PF3D7_1138800 (WD repeat-containing protein, putative) in Plasmodium falciparum

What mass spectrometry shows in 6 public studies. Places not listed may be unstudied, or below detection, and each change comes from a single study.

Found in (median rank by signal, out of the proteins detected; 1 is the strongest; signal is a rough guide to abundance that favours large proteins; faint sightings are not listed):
- gametocytes: #1100 of 4300 (1 study)
- asexual blood stage (Plasmodium falciparum with Homo sapiens): #1400 of 5900 (1 study)
- cultured cells: #1500 of 3800 (2 studies, 1300 to 1700)
- cultured cells (Plasmodium falciparum with Homo sapiens): #1600 of 2500 (1 study)

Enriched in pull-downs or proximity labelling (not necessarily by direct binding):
- BDP1-GFP pull-down vs control beads [GFP-trap pull-downs from nuclear extract of mixed-stage asexual Plasmodium falciparum 3D7 parasites]: 3.9-fold (n=4)
- TAF1/BDP5-GFP pull-down vs control beads [GFP-trap pull-downs from nuclear extract of mixed-stage asexual Plasmodium falciparum 3D7 parasites]: 6.8-fold (n=4)
- PhIL1-BirA-GFP with biotin vs wild-type 3D7 with biotin [streptavidin pull-downs from Plasmodium falciparum PfPhIL1-BirA-GFP blood-stage parasites vs streptavidin pull-downs from Plasmodium falciparum 3D7 blood-stage parasites]: 3.9-fold (n=2)